## LOC100784533 DUF7733 domain-containing protein in Glycine max

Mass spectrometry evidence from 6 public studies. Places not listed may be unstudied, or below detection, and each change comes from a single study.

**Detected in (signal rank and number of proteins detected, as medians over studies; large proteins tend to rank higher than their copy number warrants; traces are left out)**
  alternative protein food [no. 550 of 4300 (1 study)]
  seed [no. 1100 of 3500 (1 study)]
  tofu [no. 690 of 1300 (1 study)]
  radicle [no. 1500 of 3100 (1 study)]
  root [no. 2300 of 5500 (1 study)]
  leaf [no. 4200 of 7200 (1 study)]

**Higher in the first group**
  flooding (2 days) vs non-flooded, in wild type — roots including hypocotyl of 4-day-old soybean seedlings, cultivar Enrei — 2x (n=3)
  flooding (2 days) vs non-flooded, in mutant line — roots including hypocotyl of 4-day-old soybean seedlings, flooding-tolerant mutant line — 1.8x (n=3)